# XPO4 (Exportin-4) in Homo sapiens [Q9C0E2] (entries 1 to 256 of 512)

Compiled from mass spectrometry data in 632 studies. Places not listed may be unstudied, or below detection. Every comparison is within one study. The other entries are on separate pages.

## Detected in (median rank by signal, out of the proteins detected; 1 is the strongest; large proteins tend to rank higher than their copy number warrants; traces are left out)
• blood [#440 of 3400 (1 study)]
• D283 Med cells [#1100 of 9600 (1 study)]
• NALM-6 cells [#1100 of 8100 (1 study)]
• SK-BR-3 cells [#960 of 5600 (1 study)]
• OCI-Ly1 cells [#1200 of 7900 (1 study)]
• Panc 10.05 cells [#1100 of 5500 (1 study)]
• TEX cells [#1200 of 6800 (1 study)]
• KBM-7 cells [#1300 of 7500 (1 study)]
• MDA-MB-231-LM2 cells [#1100 of 5600 (1 study)]
• NCI-H1568 cells [#1500 of 7200 (1 study)]
• LNCaP AI cells [#1500 of 6700 (1 study)]
• LS174T cells [#1400 of 6000 (1 study)]
• GP2d cells [#1500 of 6200 (1 study)]
• MEG-01 cells [#1600 of 7300 (2 studies, 1600 to 1700)]
• MEL202 R625G-DEG cells [#1800 of 7900 (1 study)]
• THP-1 macrophages (Homo sapiens with Vaccinia virus) [#1700 of 7200 (1 study)]
• testis [#1500 of 5700 (1 study)]
• low-grade serous ovarian cancer cells [#1200 of 3400 (1 study)]
• bone marrow mesenchymal stem cells [#1700 of 7100 (1 study)]
• Ewing sarcoma xenograft tumors (Homo sapiens with Mus musculus) [#1500 of 5600 (1 study)]
• skeletal muscle fibers [#970 of 2200 (2 studies, 540 to 1400)]
• stem cell-derived cerebral organoids [#1600 of 5600 (1 study)]
• SEM cells [#1900 of 8100 (1 study)]
• HL-60 cells [#1600 of 5500 (4 studies, 1200 to 2400)]
• PL-21 cells [#1700 of 5700 (1 study)]
• kidney tubular epithelial cells [#2200 of 9200 (1 study)]
• embryoid bodies [#1900 of 7200 (1 study)]
• colorectal cancer organoids [#1800 of 6300 (2 studies, 1700 to 2000)]
• lymphoma cell lines [#2200 of 9100 (1 study)]
• sperm [#1900 of 6800 (2 studies, 1400 to 2400)]
• LS180 cells [#2500 of 11000 (1 study)]
• NB1 cells [#2200 of 8300 (2 studies, 1200 to 3100)]
• SCaBER cells [#1700 of 5400 (1 study)]
• foreskin fibroblasts [#2000 of 7200 (1 study)]
• naive pluripotent stem cells [#1600 of 4300 (1 study)]
• GSC456 glioblastoma stem cells [#2000 of 7000 (1 study)]
• HEL92.1.7 cells [#1800 of 5800 (1 study)]
• OCI-AML5 cells [#1900 of 5900 (1 study)]
• PLB-985 cells [#1900 of 5900 (1 study)]
• HCT-15 cells [#1800 of 5400 (1 study)]
• ML-2 cells [#1900 of 5800 (1 study)]
• Merkel cell carcinoma xenograft tumor (Homo sapiens with Mus musculus) [#2600 of 11000 (1 study)]
• cholangiocytes [#2100 of 7500 (1 study)]
• lentoid bodies [#2300 of 8700 (1 study)]
• trophectoderm-like cells [#2300 of 8600 (1 study)]
• cultured breast cell line [#2100 of 6900 (1 study)]
• pluripotent stem cells [#1900 of 5600 (1 study)]
• T47D cells [#2000 of 6200 (2 studies, 870 to 3100)]
• LM2 cells [#2200 of 7400 (1 study)]
• SNU-C5 cells (Homo sapiens with Escherichia coli) [#2400 of 9100 (1 study)]
• OV81.2 cells [#2200 of 7200 (1 study)]
• giant cell tumor of bone cells [#2100 of 7000 (1 study)]
• RS4;11 cells [#2000 of 5800 (1 study)]
• osteoblasts [#2200 of 7100 (1 study)]
• H460 cells [#2100 of 6500 (1 study)]
• SNU-423 cells [#2100 of 6600 (1 study)]
• SUM159PT cells [#2100 of 6400 (3 studies, 1200 to 2800)]
• soleus muscle [#1800 of 4700 (2 studies, 1600 to 2000)]
• SW1463 cells [#2500 of 8600 (1 study)]
• iPSC-derived cardiac cells [#2200 of 6800 (1 study)]
• OPM-2 cells [#2400 of 8100 (1 study)]
• HAP1 cells [#2300 of 7100 (11 studies, middle half 1900 to 3000)]
• patient-derived tumoroids [#2200 of 6600 (1 study)]
• U1 cells (Homo sapiens with Human immunodeficiency virus 1) [#2200 of 6400 (1 study)]
• placenta barrier model [#2300 of 7000 (1 study)]
• RKO cells [#2300 of 7000 (5 studies, 800 to 2900)]
• Flp-In T-REx 293 cells [#2500 of 8300 (1 study)]
• MOLM-13 cells [#1900 of 4800 (4 studies, 1600 to 2400)]
• HFFF2 cells (Homo sapiens with Human betaherpesvirus 5) [#2300 of 6800 (1 study)]
• pancreas [#2200 of 6300 (2 studies, 1900 to 2500)]
• SNU-C5 cells [#2500 of 8000 (1 study)]
• induced pluripotent stem cells [#2400 of 7700 (14 studies, middle half 2200 to 3100)]
• liver sinusoidal endothelial cells [#2300 of 6800 (1 study)]
• naive T cells [#2000 of 5400 (1 study)]
• EOL-1 cells [#2100 of 5900 (1 study)]
• BJ fibroblasts [#1400 of 2500 (1 study)]
• BT-20 cells [#2500 of 8100 (1 study)]
• osteosarcoma cells [#2400 of 7100 (1 study)]
• dermal microvascular endothelial cells [#2300 of 6700 (2 studies, 1600 to 3000)]
• ovarian clear cell carcinoma cells [#2200 of 6100 (1 study)]
• SIG-M5 cells [#2200 of 5800 (1 study)]
• THP-1 cells [#2200 of 5900 (11 studies, middle half 1900 to 2500)]
• KG-1 cells [#2200 of 6000 (1 study)]
• organotypic epidermis [#2400 of 6700 (1 study)]
• MM6 cells [#2200 of 5900 (1 study)]
• TIG-3 cells [#2400 of 6700 (1 study)]
• HT-1080 cells [#2700 of 8500 (2 studies, 2500 to 2900)]
• ME-1 cells [#2200 of 5800 (1 study)]
• EBC-1 cells [#2500 of 7100 (1 study)]
• iPSC-derived podocytes [#1700 of 3400 (1 study)]
• 1BR3-hTERT cells [#2500 of 7400 (1 study)]
• platelets [#1700 of 3500 (3 studies, 1500 to 2300)]
• hESC-derived organoids [#2500 of 7200 (1 study)]
• UPMD2 cells [#1700 of 3200 (1 study)]
• iPS cells [#1800 of 3800 (4 studies, 1300 to 3300)]
• HT-29 cells [#2700 of 8300 (4 studies, 1300 to 3600)]
• memory T cells [#2200 of 5500 (1 study)]
• hTERT RPE-1 cells [#2600 of 7800 (2 studies, 2200 to 3000)]
• T24 cells [#2600 of 7700 (2 studies, 1400 to 3900)]
• N/TERT-1 keratinocytes [#2500 of 6900 (1 study)]
• OECM-1 cells [#2500 of 6700 (1 study)]
• melanoma [#2600 of 7400 (2 studies, 2300 to 2900)]
• A-498 cells [#2600 of 7400 (1 study)]
• Mono-Mac-6 cells [#2400 of 6000 (1 study)]
• transplanted colon organoids [#2100 of 4700 (1 study)]
• colon organoids [#2200 of 5400 (2 studies, 2200 to 2300)]
• embryonic stem cells [#2600 of 7200 (5 studies, 1600 to 4700)]
• WM239A cells [#2600 of 7200 (1 study)]
• K029A cells [#2500 of 6600 (1 study)]
• trophoblast stem cells [#2200 of 5200 (2 studies, 2100 to 2400)]
• A2780 cells [#2700 of 7300 (3 studies, 2200 to 2800)]
• K562 cells [#2500 of 6200 (20 studies, middle half 2100 to 3100)]
• iPSC-derived neuronal cells [#2700 of 7600 (1 study)]
• U937 cells [#2400 of 5800 (5 studies, 2000 to 2700)]
• ARPE-19 cells [#2600 of 6600 (2 studies, 1400 to 3700)]
• MV4-11 cells [#2600 of 6700 (5 studies, 2000 to 3300)]
• JJN-3 cells [#2900 of 8400 (1 study)]
• HCT116 cells [#2500 of 6100 (22 studies, middle half 2100 to 2800)]
• 92-1 cells [#1700 of 2900 (1 study)]
• NCI-H929 cells [#2900 of 8500 (1 study)]
• MCF10A cells [#2700 of 7300 (4 studies, 910 to 4000)]
• HFFF2 cells [#2600 of 6700 (1 study)]
• KM12SM cells [#2600 of 6700 (1 study)]
• SKM-1 cells [#2500 of 6000 (1 study)]
• HEL cells [#2400 of 5500 (1 study)]
• 293T cells [#2800 of 7600 (1 study)]
• 293T cells (Homo sapiens with Severe acute respiratory syndrome coronavirus 2) [#2800 of 7600 (1 study)]
• iPSC-derived astrocytes (Homo sapiens with JC polyomavirus) [#2800 of 7600 (1 study)]
• A549-hACE2 cells (Homo sapiens with Severe acute respiratory syndrome coronavirus 2) [#2700 of 6700 (1 study)]
• DU145 cells [#2600 of 6200 (2 studies, 1900 to 3200)]
• LP-1 cells [#2900 of 8100 (1 study)]
• endothelial colony forming cells [#3000 of 8300 (1 study)]
• PANC-1 cells [#2900 of 7800 (3 studies, 2000 to 4700)]
• dermal lymphatic endothelial cells [#2200 of 4600 (1 study)]
• iPSC-derived cardiomyocytes [#2600 of 6400 (4 studies, 2300 to 3500)]
• A549-hACE2 cells [#2700 of 6700 (1 study)]
• Hep3B2.1-7 cells [#2700 of 6600 (1 study)]
• cultured cancer cells [#3000 of 8300 (1 study)]
• A549 cells (Homo sapiens with Influenza B virus) [#2400 of 5300 (1 study)]
• BJ-5ta cells [#2700 of 6400 (1 study)]
• CHME3 cells [#2000 of 3800 (1 study)]
• hepatic progenitor cells [#1900 of 3400 (1 study)]
• lung microvascular endothelial cells [#2300 of 4600 (1 study)]
• synovial membrane [#2800 of 7000 (1 study)]
• HEK293 Flp-In cells [#3100 of 8400 (1 study)]
• SK-MEL-147 cells [#3000 of 8000 (1 study)]
• fibroblasts (Homo sapiens with human cytomegalovirus) [#2700 of 6600 (1 study)]
• KG-1a cells [#2600 of 6000 (1 study)]
• A673 cells [#2600 of 5900 (2 studies, 2500 to 2600)]
• JeKo-1 cells [#2500 of 5500 (1 study)]
• UT-7 cells [#2600 of 5900 (1 study)]
• SK-MEL-28 cells [#3500 of 11000 (1 study)]
• Huh7 cells (Homo sapiens with Severe acute respiratory syndrome coronavirus 2) [#3000 of 7600 (1 study)]
• BT-549 cells [#2900 of 7200 (2 studies, 2400 to 3400)]
• SET-2 cells [#2600 of 5900 (1 study)]
• colon goblet cells [#2800 of 6800 (1 study)]
• iPSC-derived cardioids [#2300 of 4600 (1 study)]
• iPSC-derived retinal pigment epithelium [#3000 of 7600 (1 study)]
• NB4 cells [#2700 of 6000 (1 study)]
• Calu-3 cells (Homo sapiens with Severe acute respiratory syndrome coronavirus 2) [#3000 of 7500 (2 studies, 2700 to 3200)]
• mesenchymal stem cells [#2900 of 6900 (2 studies, 2300 to 3400)]
• lung [#3400 of 9800 (2 studies, 2800 to 4000)]
• SK-N-BE(2) cells [#2900 of 6800 (2 studies, 2700 to 3000)]
• blood neutrophils [#2200 of 3900 (2 studies, 1500 to 2900)]
• MM.1S cells [#2800 of 6400 (6 studies, 2000 to 3700)]
• MDA-MB-231 cells [#2800 of 6300 (16 studies, middle half 2400 to 3100)]
• KCNR cells [#3300 of 8700 (1 study)]
• LX-2 cells [#3000 of 7300 (2 studies, 2700 to 3300)]
• H9 embryonic stem cells [#2400 of 4600 (1 study)]
• HMy2.C1R cells [#3100 of 7700 (1 study)]
• MCF-7 cells [#2900 of 7000 (14 studies, middle half 2700 to 3400)]
• SD-1 cells [#2700 of 5700 (1 study)]
• iPSC-derived microglia [#2900 of 6700 (2 studies, 2600 to 3200)]
• BLM cells [#3100 of 7700 (1 study)]
• A549 cells (Homo sapiens with Simian adenovirus Y25 with Severe acute respiratory syndrome coronavirus 2) [#2800 of 6400 (1 study)]
• cardiac organoids [#2600 of 5200 (2 studies, 2300 to 2800)]
• Mast97 cells [#3300 of 8700 (1 study)]
• H1299 cells [#3100 of 7500 (2 studies, 2500 to 3600)]
• iPSC-derived myoblasts [#2700 of 5700 (1 study)]
• A375R cells [#2700 of 5600 (1 study)]
• fibroblasts (Homo sapiens with Murine respirovirus) [#3000 of 7300 (1 study)]
• MCF7 and T47D cells [#3100 of 7400 (1 study)]
• THP-1 cells (Homo sapiens with Semliki Forest virus) [#2500 of 4900 (1 study)]
• DLD-1 cells [#2700 of 5600 (6 studies, 1500 to 3300)]
• iPSC-derived midbrain progenitor cells [#2900 of 6700 (1 study)]
• HaCaT cells [#3300 of 8400 (3 studies, 2900 to 3700)]
• hematopoietic stem cells [#2100 of 3500 (1 study)]
• KM12C cells [#3000 of 6800 (1 study)]
• LS1034 cells [#3200 of 7900 (1 study)]
• articular chondrocytes [#3100 of 7200 (1 study)]
• Caco-2 cells [#2600 of 5200 (3 studies, 2100 to 2600)]
• SKOV3-IP1 cells [#2900 of 6300 (1 study)]
• BE(2)-C cells [#2700 of 5400 (2 studies, 2300 to 3000)]
• MRC-5 cells (Homo sapiens with Simian adenovirus Y25 with Severe acute respiratory syndrome coronavirus 2) [#2800 of 5900 (1 study)]
• HFFF-TERT fibroblasts (Homo sapiens with Human betaherpesvirus 5) [#3000 of 7000 (2 studies, 3000 to 3100)]
• skeletal muscle [#2300 of 4200 (3 studies, 390 to 2700)]
• KM12L4a cells [#2700 of 5600 (1 study)]
• OCI-AML2 cells [#2600 of 5200 (2 studies, 2200 to 3100)]
• skin fibroblasts [#2800 of 5700 (3 studies, 2500 to 4700)]
• Flp-In 293 cells [#3200 of 7700 (1 study)]
• HEK293 cells [#3100 of 7100 (27 studies, middle half 2600 to 3500)]
• iPSC-derived cardiomyocyte differentiation culture [#2400 of 4400 (1 study)]
• AMO-1 cells [#2700 of 5300 (1 study)]
• iPSC-derived neurons [#3200 of 7500 (4 studies, 2500 to 4500)]
• MRC-5 cells [#2500 of 4700 (2 studies, 2400 to 2700)]
• KURAMOCHI cells [#2600 of 5100 (1 study)]
• Ramos cells [#3000 of 6600 (3 studies, 2500 to 4500)]
• left ventricle [#3000 of 6700 (2 studies, 2200 to 3800)]
• glioma stem cells [#3400 of 8500 (2 studies, 3000 to 3800)]
• MNT-1 cells [#2800 of 5800 (2 studies, 1900 to 3700)]
• MCF7-TR cells [#2100 of 3100 (1 study)]
• OVCAR-8 cells [#3000 of 6600 (1 study)]
• prostate tumor orthograft (Homo sapiens with Mus musculus) [#2000 of 3000 (1 study)]
• colon mucosa [#2600 of 4900 (1 study)]
• HUVEC [#3200 of 7500 (4 studies, 2200 to 4300)]
• NT2-D1 cells [#2600 of 4800 (1 study)]
• liver metastasis [#3100 of 7000 (1 study)]
• EGI-1 cells [#2800 of 5800 (1 study)]
• Jurkat cells [#3200 of 7500 (8 studies, middle half 3000 to 3800)]
• pancreatic tumor [#3400 of 8200 (2 studies, 2300 to 4500)]
• UPMM3 cells [#2100 of 3200 (1 study)]
• SW480 cells [#3200 of 7400 (6 studies, 2200 to 3800)]
• peripheral blood mononuclear cells [#2900 of 6100 (4 studies, 2100 to 4600)]
• AML cells [#2900 of 5800 (4 studies, 510 to 4000)]
• Huh7 cells (Homo sapiens with MERS coronavirus) [#3100 of 6900 (1 study)]
• 1321N1 cells [#3900 of 11000 (1 study)]
• BT-474 cells [#3000 of 6100 (3 studies, 1100 to 4000)]
• AsPC-1 cells [#3100 of 6700 (1 study)]
• 2-cell embryo [#3000 of 6100 (1 study)]
• midbrain organoids [#3000 of 6300 (1 study)]
• pancreatic neuroendocrine neoplasm [#3200 of 7000 (1 study)]
• NBL-S cells [#2400 of 3900 (1 study)]
• DAOY cells [#3200 of 7000 (1 study)]
• HEK293T cells [#3200 of 7000 (23 studies, middle half 2500 to 3800)]
• iPSC-derived neural cells [#3500 of 8300 (1 study)]
• colorectal tumor [#3400 of 8000 (2 studies, 3200 to 3600)]
• neural stem cells [#3500 of 8400 (2 studies, 3200 to 3900)]
• PC-3 cells [#2900 of 5800 (10 studies, middle half 2200 to 3500)]
• thymus [#2100 of 3100 (1 study)]
• umbilical vein endothelial cells [#2900 of 5900 (3 studies, 2700 to 3400)]
• brain organoids (Homo sapiens with Oropouche virus) [#2800 of 5200 (1 study)]
• cervical squamous cell carcinoma cells [#3100 of 6300 (1 study)]
• HFFF-TERT fibroblasts (Homo sapiens with Vaccinia virus) [#3200 of 6900 (2 studies, 2400 to 4000)]
• T cells [#2800 of 5100 (3 studies, 1800 to 2800)]
• HFFF-TERT fibroblasts [#3200 of 6900 (2 studies, 2400 to 4000)]
• Huh7 cells [#3300 of 7500 (8 studies, middle half 3000 to 3900)]
• LPS141 cells [#3200 of 6600 (1 study)]
• cerebral organoids [#3300 of 7200 (4 studies, 2800 to 3900)]
• leukemic stem/progenitor cells [#3500 of 7800 (1 study)]
• A375 cells [#3100 of 6200 (10 studies, middle half 2900 to 3300)]
• pancreatic stroma [#2900 of 5300 (1 study)]
• THP-1 macrophages [#2900 of 5600 (3 studies, 1700 to 3200)]
• keratinocytes [#2500 of 4100 (2 studies, 2500 to 2600)]
• Huh7 cells (Homo sapiens with SARS coronavirus) [#3200 of 6500 (1 study)]
• MIA PaCa-2 cells [#3100 of 6100 (8 studies, middle half 2500 to 3200)]
• breast tumor [#3200 of 6700 (1 study)]